## PDE6A, Rod cGMP-specific 3',5'-cyclic phosphodiesterase subunit alpha in Homo sapiens

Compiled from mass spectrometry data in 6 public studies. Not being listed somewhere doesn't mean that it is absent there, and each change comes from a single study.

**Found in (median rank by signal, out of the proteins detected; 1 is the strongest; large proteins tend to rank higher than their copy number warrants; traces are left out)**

- retina; #580 of 4100 (2 studies, 96 to 1100)
- vitreous humor; #300 of 560 (1 study)
- colorectal cancer organoid cells; #1500 of 3000 (1 study)
- D283 Med cells; #5700 of 9600 (1 study)

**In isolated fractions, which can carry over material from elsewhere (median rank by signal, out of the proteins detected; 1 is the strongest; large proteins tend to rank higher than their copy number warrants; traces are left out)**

- retina, extracellular vesicles; #360 of 1300 (1 study)
- retina, RIPA buffer extract; #830 of 4600 (1 study)
- retina, lysis buffer extract; #1100 of 4400 (1 study)